VIT_09s0002g00980 (Proteasome subunit alpha type) in Vitis vinifera [A5ALB2]

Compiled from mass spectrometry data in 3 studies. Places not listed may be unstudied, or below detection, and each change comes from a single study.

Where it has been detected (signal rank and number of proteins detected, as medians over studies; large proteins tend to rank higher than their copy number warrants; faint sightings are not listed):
• leaf petiole (Vitis vinifera with Grapevine red blotch virus)  rank 200 of 4000 (1 study)
• berry skin  rank 100 of 1000 (1 study)
• leaf petiole  rank 240 of 3900 (1 study)
• berry mesocarp  rank 160 of 1400 (1 study)
• berry skin (Vitis vinifera with Vitis berlandieri with Vitis riparia)  rank 140 of 1000 (1 study)
• berry skin (Vitis vinifera with Vitis labrusca)  rank 140 of 820 (1 study)
• leaf (Vitis vinifera with Grapevine red blotch virus)  rank 340 of 3000 (1 study)
• leaf  rank 350 of 2900 (1 study)
• young leaf (Vitis vinifera with Grapevine red blotch virus)  rank 580 of 2400 (1 study)
• young leaf  rank 630 of 2400 (1 study)